## ATP synthase subunit beta, mitochondrial (Tb927.3.1380), Trypanosoma brucei [Tb927.3.1380:mRNA-p1]

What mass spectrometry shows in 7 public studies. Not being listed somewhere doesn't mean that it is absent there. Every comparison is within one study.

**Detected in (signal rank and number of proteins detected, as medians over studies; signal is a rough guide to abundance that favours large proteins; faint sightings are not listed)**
cultured cells: #99 of 3700 (4 studies, 15 to 400)
bloodstream form: #170 of 3900 (1 study)

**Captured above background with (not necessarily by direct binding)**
eYFP-MVP1 pull-down vs untagged parental control, Triton X-100 high salt — anti-GFP pull-downs from procyclic-form Trypanosoma brucei brucei cells — 2.4× (n=3)
TbVPS23 pull-down vs untagged control pull-down — anti-GFP pull-downs from cryomilled Trypanosoma brucei cells — 3.1× (n=2)